== Short stop, isoform H (shot), Drosophila melanogaster ==

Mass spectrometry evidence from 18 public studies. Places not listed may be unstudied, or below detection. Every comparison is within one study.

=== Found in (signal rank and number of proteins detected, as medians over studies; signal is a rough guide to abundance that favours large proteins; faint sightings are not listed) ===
trachea	#1 of 700 (1 study)
S2R+ cells	#130 of 4200 (1 study)
whole body	#160 of 3100 (3 studies, 110 to 660)
prepupa	#340 of 6900 (1 study)
midgut	#220 of 1900 (2 studies, 130 to 310)
larva	#500 of 5100 (2 studies, 330 to 670)
head	#600 of 5300 (3 studies, 79 to 680)
flight muscle	#410 of 2200 (1 study)
female reproductive tract	#400 of 1700 (1 study)
testis	#1200 of 5700 (1 study)

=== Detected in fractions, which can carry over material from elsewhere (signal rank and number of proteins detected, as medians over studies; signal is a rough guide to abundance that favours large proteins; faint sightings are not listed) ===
Kc167 cells, nucleus	#120 of 3600 (1 study)
S2 cells, lipid droplets	#190 of 4100 (1 study)

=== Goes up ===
whole third instar Drosophila melanogaster larvae; POLγ exonuclease-deficient mtDNA mutator vs tamas wild-type control: 1.8x (n=4)

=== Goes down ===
indirect flight muscles of adult Drosophila melanogaster; salm knockdown vs wild type: 1.4x (n=2)

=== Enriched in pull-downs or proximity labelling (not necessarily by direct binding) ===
NeutrAvidin pull-downs of biotinylated proteins from fat body of Drosophila melanogaster larvae 6 h after wing imaginal disc ablation; Golgi Mgat2-TurboID vs lacZ without TurboID: 2.4x (n=3)
NeutrAvidin pull-downs of biotinylated proteins from fat body of Drosophila melanogaster larvae 6 h after wing imaginal disc ablation; cytosolic V5-TurboID vs lacZ without TurboID: 35x (n=3)
NeutrAvidin pull-downs of biotinylated proteins from fat body of Drosophila melanogaster larvae 0 h after wing imaginal disc ablation; cytosolic V5-TurboID vs lacZ without TurboID: 33x (n=3)
NeutrAvidin pull-downs of biotinylated proteins from fat body of non-ablated Drosophila melanogaster larvae, sampled at the 0 h time point; cytosolic V5-TurboID vs lacZ without TurboID: 21x (n=3)
co-immunoprecipitates from Drosophila melanogaster tissue; Sickie co-immunoprecipitation vs mCherry control: 9x (n=3)

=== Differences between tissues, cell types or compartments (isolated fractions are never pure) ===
Drosophila melanogaster; jump muscle vs flight muscle: 1.8x higher (n=2)